## DUF4827 domain-containing protein (BT_3949) in Bacteroides thetaiotaomicron

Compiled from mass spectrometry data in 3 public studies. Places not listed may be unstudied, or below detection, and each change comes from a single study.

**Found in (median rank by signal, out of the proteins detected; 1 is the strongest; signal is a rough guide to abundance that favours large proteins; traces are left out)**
- cultured cells | no. 910 of 2200 (1 study)

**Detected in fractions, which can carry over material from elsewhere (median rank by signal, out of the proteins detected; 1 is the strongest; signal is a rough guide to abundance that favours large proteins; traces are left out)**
- cultured cells, outer membrane vesicles | no. 40 of 760 (1 study)
- cultured cells, membranes | no. 520 of 3200 (1 study)

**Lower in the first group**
- bamH deletion vs wild type, in total membrane fraction of Bacteroides thetaiotaomicron VPI-5482 cultured anaerobically in rich medium: 3.7-fold (n=3)